Opioid growth factor receptor (OGFR) in Chlorocebus sabaeus

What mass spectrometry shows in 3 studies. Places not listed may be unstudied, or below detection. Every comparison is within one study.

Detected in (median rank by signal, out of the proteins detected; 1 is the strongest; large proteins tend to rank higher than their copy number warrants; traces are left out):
  Vero E6 cells  no. 1900 of 5100 (2 studies, 1100 to 2700)
  Vero E6 cells (Chlorocebus sabaeus with Severe acute respiratory syndrome coronavirus 2)  no. 1900 of 5200 (2 studies, 1300 to 2500)
  COS-7 cells  no. 3300 of 7900 (1 study)